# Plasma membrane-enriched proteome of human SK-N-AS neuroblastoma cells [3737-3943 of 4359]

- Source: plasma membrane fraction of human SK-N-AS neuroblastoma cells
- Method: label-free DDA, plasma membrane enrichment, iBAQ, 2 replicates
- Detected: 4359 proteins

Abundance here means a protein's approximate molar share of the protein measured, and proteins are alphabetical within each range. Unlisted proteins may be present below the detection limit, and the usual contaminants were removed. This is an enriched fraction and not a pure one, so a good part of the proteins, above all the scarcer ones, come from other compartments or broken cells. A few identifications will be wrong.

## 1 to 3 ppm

| symbol | protein | usual location |
| --- | --- | --- |
| ABLIM1 | Actin-binding LIM protein 1 | cytoplasm and cytoskeleton |
| ACADSB | Short/branched chain specific acyl-CoA dehydrogenase, mitochondrial | mitochondrion |
| ACSF2 | Medium-chain acyl-CoA ligase ACSF2, mitochondrial | mitochondrion |
| ADIPOR1 | Adiponectin receptor protein 1 | cell membrane |
| ADRM1 | Proteasomal ubiquitin receptor ADRM1 | cytoplasm and nucleus |
| AFG2B | ATPase family gene 2 protein homolog B | cytoplasm and cytoskeleton |
| ALDH5A1 | Succinate-semialdehyde dehydrogenase, mitochondrial | mitochondrion |
| ALG13 | UDP-N-acetylglucosamine transferase subunit ALG13 | endoplasmic reticulum |
| AMOT | Angiomotin | cell junction and tight junction |
| ANAPC5 | Anaphase-promoting complex subunit 5 | nucleus and cytoplasm |
| AP4B1 | AP-4 complex subunit beta-1 | Golgi |
| AQR | RNA helicase aquarius | nucleus and nucleoplasm |
| ARFGEF2 | Brefeldin A-inhibited guanine nucleotide-exchange protein 2 | cytoplasm and membrane |
| ARHGAP18 | Rho GTPase-activating protein 18 | cytoplasm |
| ARHGEF12 | Rho guanine nucleotide exchange factor 12 | cytoplasm and membrane |
| ARSD | Arylsulfatase D | lysosome |
| ASH2L | Set1/Ash2 histone methyltransferase complex subunit ASH2 | nucleus |
| ASPM | Abnormal spindle-like microcephaly-associated protein | cytoplasm and cytoskeleton |
| ATP7B | Copper-transporting ATPase 2 | Golgi and late endosome |
| B3GNT2 | N-acetyllactosaminide beta-1,3-N-acetylglucosaminyltransferase 2 | Golgi |
| BORCS6 | BLOC-1-related complex subunit 6 | lysosome |
| CABLES2 | CDK5 and ABL1 enzyme substrate 2 |  |
| CAND2 | Cullin-associated NEDD8-dissociated protein 2 | nucleus |
| CCDC77 | Coiled-coil domain-containing protein 77 |  |
| CCPG1 | Cell cycle progression protein 1 | cytoplasmic granule membrane |
| CCZ1/CCZ1B | Vacuolar fusion protein CCZ1 homolog | lysosome |
| CDC42BPB | Serine/threonine-protein kinase MRCK beta | cytoplasm and cell membrane |
| CDC42EP4 | Cdc42 effector protein 4 | endomembrane system and cytoplasm |
| CDC73 | Parafibromin | nucleus |
| CDK16 | Cyclin-dependent kinase 16 | cytoplasm and cytoplasmic vesicle |
| CDK17 | Cyclin-dependent kinase 17 |  |
| CENPF | Centromere protein F | cytoplasm and perinuclear region |
| CLASP2 | CLIP-associating protein 2 | cytoplasm and cytoskeleton |
| CMIP | C-Maf-inducing protein | nucleus and cytoplasm |
| CNOT3 | CCR4-NOT transcription complex subunit 3 | cytoplasm and nucleus |
| CNTLN | Centlein | cytoplasm and cytoskeleton |
| CNTNAP2 | Contactin-associated protein-like 2 | membrane and cell projection |
| COG6 | Conserved oligomeric Golgi complex subunit 6 | Golgi |
| COG7 | Conserved oligomeric Golgi complex subunit 7 | Golgi |
| COLGALT2 | Procollagen galactosyltransferase 2 | endoplasmic reticulum |
| COMMD1 | COMM domain-containing protein 1 | nucleus and cytoplasm |
| COMMD10 | COMM domain-containing protein 10 | cytoplasm and nucleus |
| COPS6 | COP9 signalosome complex subunit 6 | nucleus and cytoplasm |
| CPSF1 | Cleavage and polyadenylation specificity factor subunit 1 | nucleus and nucleoplasm |
| CSTF1 | Cleavage stimulation factor subunit 1 | nucleus |
| DAGLA | Diacylglycerol lipase-alpha | cell membrane and postsynaptic density membrane |
| DCAF13 | DDB1- and CUL4-associated factor 13 | nucleus and nucleolus |
| DCBLD1 | Discoidin, CUB and LCCL domain-containing protein 1 | membrane |
| DDX10 | Probable ATP-dependent RNA helicase DDX10 | cytoplasm and nucleus |
| DDX42 | ATP-dependent RNA helicase DDX42 | cytoplasm and nucleus |
| DGKE | Diacylglycerol kinase epsilon | membrane and cytoplasm |
| DHPS | Deoxyhypusine synthase |  |
| DHX36 | ATP-dependent DNA/RNA helicase DHX36 | nucleus and cytoplasm |
| DHX8 | ATP-dependent RNA helicase DHX8 | nucleus |
| DNM1 | Dynamin-1 | cell membrane and membrane |
| DST | Dystonin | cytoplasm and cytoskeleton |
| EFL1 | Elongation factor-like GTPase 1 |  |
| ELP1 | Elongator complex protein 1 | cytoplasm and nucleus |
| EPS15 | Epidermal growth factor receptor substrate 15 | cytoplasm and cell membrane |
| EPS15L1 | Epidermal growth factor receptor substrate 15-like 1 | cell membrane and nucleus |
| EXOC7 | Exocyst complex component 7 | cytoplasm and cytosol |
| EXT2 | Exostosin-2 | Golgi and endoplasmic reticulum |
| FANCI | Fanconi anemia group I protein | nucleus and cytoplasm |
| FHOD1 | FH1/FH2 domain-containing protein 1 | cytoplasm and cytoskeleton |
| FIRRM | FIGNL1-interacting regulator of recombination and mitosis | chromosome and centromere |
| FKBP15 | FK506-binding protein 15 | cytoplasm and cell projection |
| FKTN | Ribitol-5-phosphate transferase FKTN | Golgi and cytoplasm |
| FLRT3 | Leucine-rich repeat transmembrane protein FLRT3 | cell membrane and presynaptic cell membrane |
| FMR1 | Fragile X messenger ribonucleoprotein 1 | cytoplasm and cytoplasmic ribonucleoprotein granule |
| FOXRED2 | FAD-dependent oxidoreductase domain-containing protein 2 | endoplasmic reticulum |
| FTSJ1 | tRNA (cytidine(32)/guanosine(34)-2'-O)-methyltransferase | cytoplasm and nucleus |
| GAK | Cyclin-G-associated kinase | cytoplasm and perinuclear region |
| GAPVD1 | GTPase-activating protein and VPS9 domain-containing protein 1 | membrane and endosome |
| GDE1 | Glycerophosphodiester phosphodiesterase 1 | cell membrane and cytoplasmic vesicle membrane |
| GGT7 | Glutathione hydrolase 7 | membrane |
| GIGYF2 | GRB10-interacting GYF protein 2 |  |
| GK5 | Glycerol kinase 5 | cytoplasm |
| GLYR1 | Cytokine-like nuclear factor N-PAC | nucleus and chromosome |
| GPATCH4 | G patch domain-containing protein 4 |  |
| GRAMD1A | Protein Aster-A | endoplasmic reticulum and cell membrane |
| GRSF1 | G-rich sequence factor 1 | mitochondrion and cytoplasm |
| GSR | Glutathione reductase, mitochondrial | mitochondrion and cytoplasm |
| GTF3C1 | General transcription factor 3C polypeptide 1 | nucleus |
| GTPBP6 | Putative GTP-binding protein 6 |  |
| HDDC2 | 5'-deoxynucleotidase HDDC2 |  |
| HGFAC | Hepatocyte growth factor activator serine protease | secreted |
| HK2 | Hexokinase-2 | mitochondrion and cytoplasm |
| HMGCS1 | Hydroxymethylglutaryl-CoA synthase, cytoplasmic | cytoplasm |
| HSPA14 | Heat shock 70 kDa protein 14 | cytoplasm and cytosol |
| IDI1 | Isopentenyl-diphosphate Delta-isomerase 1 | peroxisome |
| IDS | Iduronate 2-sulfatase | lysosome |
| IFNAR1 | Interferon alpha/beta receptor 1 | cell membrane and late endosome |
| IL17RA | Interleukin-17 receptor A | cell membrane and secreted |
| INTS2 | Integrator complex subunit 2 | nucleus and cytoplasm |
| INTS5 | Integrator complex subunit 5 | nucleus and cytoplasm |
| IPO8 | Importin-8 | cytoplasm and nucleus |
| IRF2BP1 | Interferon regulatory factor 2-binding protein 1 | nucleus |
| ITGB3 | Integrin beta-3 | cell membrane and cell projection |
| IWS1 | Protein IWS1 homolog | nucleus |
| KCNN3 | Small conductance calcium-activated potassium channel protein 3 | cell membrane and cytoplasm |
| KIAA1217 | Sickle tail protein homolog | cytoplasm and cytoskeleton |
| LACTB2 | Endoribonuclease LACTB2 | mitochondrion |
| LRCH1 | Leucine-rich repeat and calponin homology domain-containing protein 1 | cytoplasm |
| LRRFIP1 | Leucine-rich repeat flightless-interacting protein 1 | nucleus and cytoplasm |
| MACO1 | Macoilin | nucleus and cell projection |
| MAGI3 | Membrane-associated guanylate kinase, WW and PDZ domain-containing protein 3 | cell membrane and cell junction |
| MAN2B2 | Epididymis-specific alpha-mannosidase | secreted |
| MAP3K1 | Mitogen-activated protein kinase kinase kinase 1 |  |
| MBOAT2 | Membrane-bound glycerophospholipid O-acyltransferase 2 | endoplasmic reticulum |
| MDC1 | Mediator of DNA damage checkpoint protein 1 | nucleus and chromosome |
| MGMT | Methylated-DNA--protein-cysteine methyltransferase | nucleus |
| MIOS | GATOR2 complex protein MIOS | lysosome |
| MPHOSPH6 | M-phase phosphoprotein 6 | nucleus and nucleolus |
| MPP1 | 55 kDa erythrocyte membrane protein | cell membrane and cell projection |
| MSH3 | DNA mismatch repair protein Msh3 |  |
| MYCBP2 | E3 ubiquitin-protein ligase MYCBP2 | nucleus and cell projection |
| MYO5A | Unconventional myosin-Va |  |
| NBEAL2 | Neurobeachin-like protein 2 | endoplasmic reticulum |
| NCAPD2 | Condensin complex subunit 1 | nucleus and cytoplasm |
| NCAPG2 | Condensin-2 complex subunit G2 | nucleus |
| NELFCD | Negative elongation factor C/D | nucleus |
| NFIC | Nuclear factor 1 C-type | nucleus |
| NHSL3 | NHS-like protein 3 |  |
| NKRF | NF-kappa-B-repressing factor | nucleus and nucleolus |
| NLN | Neurolysin, mitochondrial | mitochondrion and cytoplasm |
| NT5C2 | Cytosolic purine 5'-nucleotidase | cytoplasm and cytosol |
| NUCKS1 | Nuclear ubiquitous casein and cyclin-dependent kinase substrate 1 | nucleus and chromosome |
| OGFOD1 | Prolyl 3-hydroxylase OGFOD1 | cytoplasm and nucleus |
| ORC3 | Origin recognition complex subunit 3 | nucleus and chromosome |
| ORC4 | Origin recognition complex subunit 4 | nucleus |
| ORC5 | Origin recognition complex subunit 5 | nucleus and chromosome |
| OSBPL3 | Oxysterol-binding protein-related protein 3 | endoplasmic reticulum and cytoplasm |
| PAXBP1 | PAX3- and PAX7-binding protein 1 | nucleus |
| PDE10A | cAMP and cAMP-inhibited cGMP 3',5'-cyclic phosphodiesterase 10A | cytoplasm and cytosol |
| PDHX | Pyruvate dehydrogenase protein X component, mitochondrial | mitochondrion |
| PDLIM7 | PDZ and LIM domain protein 7 | cytoplasm and cytoskeleton |
| PDP1 | [Pyruvate dehydrogenase [acetyl-transferring]]-phosphatase 1, mitochondrial | mitochondrion |
| PFAS | Phosphoribosylformylglycinamidine synthase | cytoplasm |
| PGM3 | Phosphoacetylglucosamine mutase |  |
| PHIP | PH-interacting protein | nucleus |
| PIGM | GPI alpha-1,4-mannosyltransferase I, catalytic subunit | endoplasmic reticulum |
| PKD2 | Polycystin-2 | cell projection and cilium membrane |
| PKN1 | Serine/threonine-protein kinase N1 | cytoplasm and nucleus |
| PLA2G15 | Lysosomal phospholipase A and acyltransferase | lysosome and secreted |
| PLEKHA5 | Pleckstrin homology domain-containing family A member 5 | cytoplasm |
| PLPBP | Pyridoxal phosphate homeostasis protein |  |
| PLXNA3 | Plexin-A3 | cell membrane |
| PNN | Pinin | nucleus and cell junction |
| POGLUT3 | Protein O-glucosyltransferase 3 | endoplasmic reticulum |
| POLD1 | DNA polymerase delta catalytic subunit | nucleus |
| POLR3A | DNA-directed RNA polymerase III subunit RPC1 | nucleus and cytoplasm |
| PPM1L | Protein phosphatase 1L | membrane |
| PPP4R1 | Serine/threonine-protein phosphatase 4 regulatory subunit 1 |  |
| PSME4 | Proteasome activator complex subunit 4 | cytoplasm and cytosol |
| PTCH1 | Protein patched homolog 1 | cell membrane |
| RAB11FIP5 | Rab11 family-interacting protein 5 | cytoplasm and recycling endosome membrane |
| RANBP9 | Ran-binding protein 9 | cytoplasm and nucleus |
| RBM26 | RNA-binding protein 26 |  |
| REC8 | Meiotic recombination protein REC8 homolog | nucleus and chromosome |
| RIF1 | Telomere-associated protein RIF1 | nucleus and chromosome |
| RNF19A | E3 ubiquitin-protein ligase RNF19A | membrane and cytoplasm |
| RPP38 | Ribonuclease P protein subunit p38 | nucleus and nucleolus |
| RPTOR | Regulatory-associated protein of mTOR | lysosome and cytoplasm |
| RRP8 | Ribosomal RNA-processing protein 8 | nucleus and nucleolus |
| RXYLT1 | Ribitol-5-phosphate xylosyltransferase 1 | Golgi |
| SARS2 | Serine--tRNA ligase, mitochondrial | mitochondrion |
| SART3 | Spliceosome associated factor 3, U4/U6 recycling protein | nucleus and nucleoplasm |
| SCAP | Sterol regulatory element-binding protein cleavage-activating protein | endoplasmic reticulum and Golgi |
| SDC3 | Syndecan-3 | cell membrane |
| SEC16A | Protein transport protein Sec16A | endoplasmic reticulum and Golgi |
| SEC22A | Vesicle-trafficking protein SEC22a | endoplasmic reticulum |
| SEC24A | Protein transport protein Sec24A | cytoplasmic vesicle and copii-coated vesicle membrane |
| SHTN1 | Shootin-1 | perikaryon and cell projection |
| SIRPA/SIRPB1 | Tyrosine-protein phosphatase non-receptor type substrate 1 | membrane |
| SKIC2 | Superkiller complex protein 2 | nucleus and cytoplasm |
| SLC26A6 | Solute carrier family 26 member 6 | cell membrane and apical cell membrane |
| SMARCD1 | SWI/SNF-related matrix-associated actin-dependent regulator of chromatin subfamily D member 1 | nucleus |
| SMC2 | Structural maintenance of chromosomes protein 2 | nucleus and cytoplasm |
| SNTB1 | Beta-1-syntrophin | cell membrane and sarcolemma |
| SNX13 | Sorting nexin-13 | early endosome membrane |
| SPOCK1 | Testican-1 | secreted and extracellular space |
| STAT1 | Signal transducer and activator of transcription 1-alpha/beta | cytoplasm and nucleus |
| STRBP | Spermatid perinuclear RNA-binding protein | cytoplasm |
| SYNPO | Synaptopodin | cytoplasm and cytoskeleton |
| TANC1 | Protein TANC1 | postsynaptic density |
| TIMELESS | Protein timeless homolog | nucleus and chromosome |
| TLN2 | Talin-2 | cytoplasm and cell junction |
| TMEM201 | Transmembrane protein 201 | nucleus and cytoplasm |
| TMEM260 | Protein O-mannosyl-transferase TMEM260 | endoplasmic reticulum and membrane |
| TMEM62 | Transmembrane protein 62 | membrane |
| TNIK | TRAF2 and NCK-interacting protein kinase | nucleus and cytoplasm |
| TP53BP2 | Apoptosis-stimulating of p53 protein 2 | cytoplasm and perinuclear region |
| TPCN2 | Two pore channel protein 2 | late endosome membrane and lysosome |
| TPX2 | Targeting protein for Xklp2 | nucleus and cytoplasm |
| TRMT6 | tRNA (adenine(58)-N(1))-methyltransferase non-catalytic subunit TRM6 | nucleus |
| TSR1 | Pre-rRNA-processing protein TSR1 homolog | nucleus and nucleolus |
| TTF2 | Transcription termination factor 2 | cytoplasm and nucleus |
| TXLNA | Alpha-taxilin |  |
| TYK2 | Non-receptor tyrosine-protein kinase TYK2 |  |
| UBA6 | Ubiquitin-like modifier-activating enzyme 6 |  |
| UBXN6 | UBX domain-containing protein 6 | cytoplasm and cytosol |
| UGT8 | 2-hydroxyacylsphingosine 1-beta-galactosyltransferase | membrane and endoplasmic reticulum |
| VPS13A | Intermembrane lipid transfer protein VPS13A | mitochondrion and endoplasmic reticulum |
| WASHC2A | WASH complex subunit 2A | early endosome membrane and cell membrane |
| WDR4 | tRNA (guanine-N(7)-)-methyltransferase non-catalytic subunit WDR4 | nucleus and chromosome |
| XAB2 | Pre-mRNA-splicing factor SYF1 | nucleus |
| XPO6 | Exportin-6 | nucleus and cytoplasm |